Title: Proteins of outer membrane vesicles from Neisseria gonorrhoeae MS11 culture supernatant [1-151 of 302]

Non-piliated Neisseria gonorrhoeae MS11 was grown briefly in liquid medium, and the bacteria were removed by centrifugation and filtration. Outer membrane vesicles, blebs of the Gram-negative outer membrane that carry surface proteins and lipooligosaccharide, were then pelleted from the cell-free supernatant by ultracentrifugation. This supernatant was used to challenge human Fallopian tube explants, where it triggers inflammation, including induction of the cytokine IL-17C.

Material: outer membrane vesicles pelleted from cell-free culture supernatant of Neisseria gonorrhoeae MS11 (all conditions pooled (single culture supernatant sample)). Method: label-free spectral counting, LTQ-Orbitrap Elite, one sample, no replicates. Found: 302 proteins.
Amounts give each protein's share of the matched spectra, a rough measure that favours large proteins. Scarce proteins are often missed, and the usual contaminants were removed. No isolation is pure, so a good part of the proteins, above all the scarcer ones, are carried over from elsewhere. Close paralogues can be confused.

{"Id": "WP_017147196.1", "Name": "porin", "Abundance (%)": 26}
{"Id": "groEL", "Name": "Chaperonin GroEL", "Abundance (%)": 8.5}
{"Id": "WP_003690132.1", "Name": "LysM peptidoglycan-binding domain-containing protein", "Abundance (%)": 4.1}
{"Id": "P07050", "Name": "Outer membrane protein P.III", "Abundance (%)": 3.5}
{"Id": "WP_003690719.1", "Name": "outer membrane beta-barrel protein NspA", "Abundance (%)": 2.7}
{"Id": "WP_003690323.1", "Name": "outer membrane protein assembly factor BamA", "Abundance (%)": 2.5}
{"Id": "WP_003695037.1", "Name": "MliC family protein", "Abundance (%)": 2.4}
{"Id": "WP_003687639.1", "Name": "autotransporter domain-containing protein", "Abundance (%)": 2.1}
{"Id": "WP_003690569.1", "Name": "type IV pilus secretin PilQ", "Abundance (%)": 1.5}
{"Id": "WP_003688352.1", "Name": "outer membrane protein assembly factor BamC", "Abundance (%)": 1.3}
{"Id": "WP_003689790.1", "Name": "peptidyl-prolyl cis-trans isomerase", "Abundance (%)": 1.1}
{"Id": "WP_003691347.1", "Name": "pyruvate dehydrogenase (acetyl-transferring), homodimeric type", "Abundance (%)": 0.99}
{"Id": "WP_003694631.1", "Name": "adhesion and penetration autotransporter App", "Abundance (%)": 0.97}
{"Id": "WP_003691337.1", "Name": "S41 family peptidase", "Abundance (%)": 0.95}
{"Id": "WP_003687742.1", "Name": "cysteine synthase A", "Abundance (%)": 0.82}
{"Id": "WP_003692940.1", "Name": "peptidoglycan DD-metalloendopeptidase family protein", "Abundance (%)": 0.79}
{"Id": "WP_003690212.1", "Name": "elongation factor Tu", "Abundance (%)": 0.76}
{"Id": "WP_003688915.1", "Name": "phosphopyruvate hydratase", "Abundance (%)": 0.72}
{"Id": "WP_003687545.1", "Name": "heme ABC transporter substrate-binding protein FbpA", "Abundance (%)": 0.68}
{"Id": "WP_003695089.1", "Name": "azurin", "Abundance (%)": 0.68}
{"Id": "WP_003691714.1", "Name": "NADP-specific glutamate dehydrogenase", "Abundance (%)": 0.66}
{"Id": "WP_003695680.1", "Name": "multidrug efflux transporter outer membrane subunit MtrE", "Abundance (%)": 0.65}
{"Id": "WP_004467106.1", "Name": "peptidylprolyl isomerase", "Abundance (%)": 0.62}
{"Id": "WP_003698148.1", "Name": "amino acid ABC transporter substrate-binding protein", "Abundance (%)": 0.62}
{"Id": "ilvC", "Name": "Ketol-acid reductoisomerase (NADP(+))", "Abundance (%)": 0.59}
{"Id": "WP_003689673.1", "Name": "FKBP-type peptidyl-prolyl cis-trans isomerase", "Abundance (%)": 0.58}
{"Id": "WP_003689299.1", "Name": "DsbC family protein", "Abundance (%)": 0.57}
{"Id": "WP_003689749.1", "Name": "basic amino acid ABC transporter substrate-binding protein", "Abundance (%)": 0.55}
{"Id": "WP_003686871.1", "Name": "BON domain-containing protein", "Abundance (%)": 0.54}
{"Id": "dnaK", "Name": "Chaperone protein DnaK", "Abundance (%)": 0.54}
{"Id": "WP_003695201.1", "Name": "IMP dehydrogenase", "Abundance (%)": 0.49}
{"Id": "rpoC", "Name": "DNA-directed RNA polymerase subunit beta'", "Abundance (%)": 0.47}
{"Id": "WP_003689900.1", "Name": "LPS-assembly protein LptD", "Abundance (%)": 0.45}
{"Id": "WP_003687861.1", "Name": "SIMPL domain-containing protein", "Abundance (%)": 0.45}
{"Id": "WP_003689973.1", "Name": "catalase KatA", "Abundance (%)": 0.44}
{"Id": "WP_025455948.1", "Name": "peptidoglycan DD-metalloendopeptidase family protein", "Abundance (%)": 0.44}
{"Id": "WP_017147182.1", "Name": "polymorphic toxin MafB class 3", "Abundance (%)": 0.43}
{"Id": "glnA", "Name": "Glutamine synthetase", "Abundance (%)": 0.38}
{"Id": "WP_003695568.1", "Name": "TonB-dependent transferrin-binding protein TbpA", "Abundance (%)": 0.38}
{"Id": "WP_014580101.1", "Name": "TonB-dependent receptor", "Abundance (%)": 0.37}
{"Id": "WP_003691948.1", "Name": "thiamine ABC transporter substrate-binding protein", "Abundance (%)": 0.36}
{"Id": "WP_003689678.1", "Name": "leucyl aminopeptidase", "Abundance (%)": 0.36}
{"Id": "WP_003688405.1", "Name": "2-oxoglutarate dehydrogenase complex dihydrolipoyllysine-residue succinyltransferase", "Abundance (%)": 0.35}
{"Id": "WP_003689006.1", "Name": "hypothetical protein", "Abundance (%)": 0.34}
{"Id": "WP_003689377.1", "Name": "phospholipase A", "Abundance (%)": 0.34}
{"Id": "msrAB", "Name": "Peptide methionine sulfoxide reductase MsrA/MsrB", "Abundance (%)": 0.32}
{"Id": "WP_003693155.1", "Name": "hypothetical protein", "Abundance (%)": 0.32}
{"Id": "WP_003687731.1", "Name": "polyribonucleotide nucleotidyltransferase", "Abundance (%)": 0.32}
{"Id": "cah", "Name": "Carbonic anhydrase", "Abundance (%)": 0.32}
{"Id": "WP_010358382.1", "Name": "hypothetical protein", "Abundance (%)": 0.31}
{"Id": "WP_003688898.1", "Name": "lytic murein transglycosylase B", "Abundance (%)": 0.31}
{"Id": "WP_003687141.1", "Name": "membrane protein", "Abundance (%)": 0.31}
{"Id": "WP_003687609.1", "Name": "lactoferrin/transferrin-binding protein LbpA", "Abundance (%)": 0.3}
{"Id": "WP_017147244.1", "Name": "polyamine ABC transporter substrate-binding protein", "Abundance (%)": 0.3}
{"Id": "WP_003688310.1", "Name": "protein-disulfide reductase DsbD", "Abundance (%)": 0.3}
{"Id": "WP_003687468.1", "Name": "zinc ABC transporter substrate-binding protein", "Abundance (%)": 0.3}
{"Id": "WP_003688735.1", "Name": "phosphogluconate dehydratase", "Abundance (%)": 0.3}
{"Id": "WP_010360693.1", "Name": "N-acetylmuramoyl-L-alanine amidase", "Abundance (%)": 0.3}
{"Id": "WP_003687618.1", "Name": "cell division protein FtsN", "Abundance (%)": 0.28}
{"Id": "WP_003689902.1", "Name": "thiol:disulfide interchange protein DsbA/DsbL", "Abundance (%)": 0.28}
{"Id": "WP_003688087.1", "Name": "type I glyceraldehyde-3-phosphate dehydrogenase", "Abundance (%)": 0.28}
{"Id": "WP_003688487.1", "Name": "hypothetical protein", "Abundance (%)": 0.27}
{"Id": "WP_003687272.1", "Name": "carbamoyl-phosphate synthase large subunit", "Abundance (%)": 0.27}
{"Id": "WP_003687107.1", "Name": "VacJ family lipoprotein", "Abundance (%)": 0.27}
{"Id": "WP_003688007.1", "Name": "N-acetyllactosaminide alpha-2,3-sialyltransferase", "Abundance (%)": 0.26}
{"Id": "budC", "Name": "(R,R)-butanediol dehydrogenase", "Abundance (%)": 0.26}
{"Id": "rpoB", "Name": "DNA-directed RNA polymerase subunit beta", "Abundance (%)": 0.26}
{"Id": "WP_010355785.1", "Name": "hypothetical protein", "Abundance (%)": 0.26}
{"Id": "mafA", "Name": "Adhesin MafA", "Abundance (%)": 0.26}
{"Id": "WP_003689542.1", "Name": "lipopolysaccharide transport periplasmic protein LptA", "Abundance (%)": 0.25}
{"Id": "rpoA", "Name": "DNA-directed RNA polymerase subunit alpha", "Abundance (%)": 0.25}
{"Id": "WP_017147129.1", "Name": "phosphate acetyltransferase", "Abundance (%)": 0.23}
{"Id": "WP_003695051.1", "Name": "DUF4198 domain-containing protein", "Abundance (%)": 0.22}
{"Id": "WP_003688807.1", "Name": "hypothetical protein", "Abundance (%)": 0.22}
{"Id": "WP_003699262.1", "Name": "autotransporter assembly complex protein TamA", "Abundance (%)": 0.22}
{"Id": "WP_003688995.1", "Name": "dihydrolipoyllysine-residue acetyltransferase", "Abundance (%)": 0.21}
{"Id": "WP_003692015.1", "Name": "cell division protein", "Abundance (%)": 0.2}
{"Id": "fhs", "Name": "Formate--tetrahydrofolate ligase", "Abundance (%)": 0.2}
{"Id": "WP_017147190.1", "Name": "hypothetical protein", "Abundance (%)": 0.19}
{"Id": "WP_003695921.1", "Name": "LD-carboxypeptidase", "Abundance (%)": 0.19}
{"Id": "WP_003687510.1", "Name": "phosphoenolpyruvate synthase", "Abundance (%)": 0.18}
{"Id": "WP_020997321.1", "Name": "trigger factor", "Abundance (%)": 0.18}
{"Id": "WP_017147232.1", "Name": "adhesin MafA", "Abundance (%)": 0.18}
{"Id": "WP_003688227.1", "Name": "transketolase", "Abundance (%)": 0.18}
{"Id": "WP_020997302.1", "Name": "extracellular solute-binding protein", "Abundance (%)": 0.18}
{"Id": "WP_003688558.1", "Name": "carboxypeptidase family protein", "Abundance (%)": 0.18}
{"Id": "WP_017146846.1", "Name": "acetate kinase", "Abundance (%)": 0.18}
{"Id": "WP_003687518.1", "Name": "outer membrane lipoprotein chaperone LolA", "Abundance (%)": 0.17}
{"Id": "WP_003695122.1", "Name": "5-methyltetrahydropteroyltriglutamate--homocysteine S-methyltransferase", "Abundance (%)": 0.17}
{"Id": "WP_003687157.1", "Name": "F0F1 ATP synthase subunit beta", "Abundance (%)": 0.17}
{"Id": "WP_020997315.1", "Name": "outer membrane lipoprotein LolB", "Abundance (%)": 0.17}
{"Id": "WP_003687549.1", "Name": "argininosuccinate lyase", "Abundance (%)": 0.17}
{"Id": "WP_017147241.1", "Name": "transferrin-binding protein-like solute binding protein", "Abundance (%)": 0.17}
{"Id": "WP_003695151.1", "Name": "outer membrane beta-barrel protein", "Abundance (%)": 0.16}
{"Id": "rpsB", "Name": "Small ribosomal subunit protein uS2", "Abundance (%)": 0.16}
{"Id": "WP_003689187.1", "Name": "lipooligosaccharide phosphoethanolamine transferase LptA", "Abundance (%)": 0.15}
{"Id": "WP_003687252.1", "Name": "fructose-bisphosphate aldolase class II", "Abundance (%)": 0.15}
{"Id": "WP_003689992.1", "Name": "outer membrane protein assembly factor BamE", "Abundance (%)": 0.15}
{"Id": "WP_003688573.1", "Name": "CsgG/HfaB family protein", "Abundance (%)": 0.15}
{"Id": "atpA", "Name": "ATP synthase subunit alpha", "Abundance (%)": 0.15}
{"Id": "WP_003689689.1", "Name": "SCO family protein", "Abundance (%)": 0.14}
{"Id": "WP_017147128.1", "Name": "polymorphic toxin MafB class 2", "Abundance (%)": 0.14}
{"Id": "WP_003690097.1", "Name": "elongation factor G", "Abundance (%)": 0.14}
{"Id": "WP_003689744.1", "Name": "O-succinylhomoserine sulfhydrylase", "Abundance (%)": 0.14}
{"Id": "WP_003695676.1", "Name": "multidrug efflux RND transporter periplasmic adaptor subunit MtrC", "Abundance (%)": 0.14}
{"Id": "WP_003688929.1", "Name": "LysM peptidoglycan-binding domain-containing protein", "Abundance (%)": 0.14}
{"Id": "WP_003688387.1", "Name": "redoxin family protein", "Abundance (%)": 0.14}
{"Id": "WP_003687653.1", "Name": "lipoprotein", "Abundance (%)": 0.14}
{"Id": "WP_003688404.1", "Name": "2-oxoglutarate dehydrogenase E1 component", "Abundance (%)": 0.13}
{"Id": "bamD", "Name": "Outer membrane protein assembly factor BamD", "Abundance (%)": 0.13}
{"Id": "WP_010357455.1", "Name": "hypothetical protein", "Abundance (%)": 0.13}
{"Id": "metK", "Name": "S-adenosylmethionine synthase", "Abundance (%)": 0.13}
{"Id": "WP_003690110.1", "Name": "50S ribosomal protein L1", "Abundance (%)": 0.13}
{"Id": "WP_003688540.1", "Name": "hypothetical protein", "Abundance (%)": 0.12}
{"Id": "WP_010355679.1", "Name": "patatin-like phospholipase family protein", "Abundance (%)": 0.12}
{"Id": "WP_003695725.1", "Name": "aminomethyl-transferring glycine dehydrogenase", "Abundance (%)": 0.12}
{"Id": "WP_003693676.1", "Name": "alcohol dehydrogenase AdhP", "Abundance (%)": 0.12}
{"Id": "WP_003690156.1", "Name": "DUF1311 domain-containing protein", "Abundance (%)": 0.12}
{"Id": "WP_003690463.1", "Name": "3-oxoacyl-ACP reductase FabG", "Abundance (%)": 0.12}
{"Id": "cnp1", "Name": "Cryptic neisserial protein 1", "Abundance (%)": 0.11}
{"Id": "WP_003687105.1", "Name": "phospholipid-binding protein MlaC", "Abundance (%)": 0.11}
{"Id": "WP_003688077.1", "Name": "TlpA family protein disulfide reductase", "Abundance (%)": 0.11}
{"Id": "WP_017147143.1", "Name": "outer membrane beta-barrel protein", "Abundance (%)": 0.11}
{"Id": "WP_003690089.1", "Name": "50S ribosomal protein L3", "Abundance (%)": 0.11}
{"Id": "WP_003688406.1", "Name": "dihydrolipoyl dehydrogenase", "Abundance (%)": 0.11}
{"Id": "WP_002216672.1", "Name": "cytochrome c5 family protein", "Abundance (%)": 0.1}
{"Id": "WP_003689364.1", "Name": "L,D-transpeptidase family protein", "Abundance (%)": 0.1}
{"Id": "WP_003694961.1", "Name": "ribose-phosphate pyrophosphokinase", "Abundance (%)": 0.1}
{"Id": "WP_003691604.1", "Name": "toxin-antitoxin system YwqK family antitoxin", "Abundance (%)": 0.1}
{"Id": "WP_003687059.1", "Name": "co-chaperone GroES", "Abundance (%)": 0.1}
{"Id": "WP_003705684.1", "Name": "OmpA family protein", "Abundance (%)": 0.096}
{"Id": "WP_003694871.1", "Name": "amidophosphoribosyltransferase", "Abundance (%)": 0.096}
{"Id": "WP_003688354.1", "Name": "4-hydroxy-tetrahydrodipicolinate synthase", "Abundance (%)": 0.096}
{"Id": "WP_017147237.1", "Name": "bifunctional proline dehydrogenase/L-glutamate gamma-semialdehyde dehydrogenase PutA", "Abundance (%)": 0.096}
{"Id": "WP_003689968.1", "Name": "acyl carrier protein", "Abundance (%)": 0.096}
{"Id": "NGO_1297", "Name": "UPF0210 protein NGO_1297", "Abundance (%)": 0.096}
{"Id": "WP_003692680.1", "Name": "NADH-ubiquinone oxidoreductase", "Abundance (%)": 0.088}
{"Id": "WP_003688996.1", "Name": "dihydrolipoyl dehydrogenase", "Abundance (%)": 0.088}
{"Id": "WP_003687423.1", "Name": "DegQ family serine endoprotease", "Abundance (%)": 0.088}
{"Id": "WP_003687111.1", "Name": "TlpA family protein disulfide reductase", "Abundance (%)": 0.088}
{"Id": "pdxJ", "Name": "Pyridoxine 5'-phosphate synthase", "Abundance (%)": 0.088}
{"Id": "WP_003687553.1", "Name": "inorganic diphosphatase", "Abundance (%)": 0.088}
{"Id": "WP_003688111.1", "Name": "hypothetical protein", "Abundance (%)": 0.08}
{"Id": "WP_003696367.1", "Name": "transferrin-binding protein-like solute binding protein", "Abundance (%)": 0.08}
{"Id": "WP_003695299.1", "Name": "SurA N-terminal domain-containing protein", "Abundance (%)": 0.08}
{"Id": "WP_003690068.1", "Name": "50S ribosomal protein L6", "Abundance (%)": 0.08}
{"Id": "WP_003689000.1", "Name": "YceI family protein", "Abundance (%)": 0.08}
{"Id": "WP_002215445.1", "Name": "30S ribosomal protein S5", "Abundance (%)": 0.08}
{"Id": "WP_003687918.1", "Name": "pilus assembly protein", "Abundance (%)": 0.08}
{"Id": "WP_003688135.1", "Name": "argininosuccinate synthase", "Abundance (%)": 0.08}
{"Id": "WP_003696190.1", "Name": "hypothetical protein", "Abundance (%)": 0.08}

The major porin leads the list, followed by the cytoplasmic chaperone GroEL. Other outer membrane proteins follow: the reduction-modifiable protein P.III (RmpM), NspA, the assembly factors BamA and BamC, the pilus secretin PilQ and the efflux channel MtrE. Elongation factor Tu and enolase also appear among the top twenty. Cytoplasmic proteins are often carried into vesicle preparations or released by lysing cells, so they need not be true vesicle cargo. Values are shares of total spectra from a single sample, not amounts.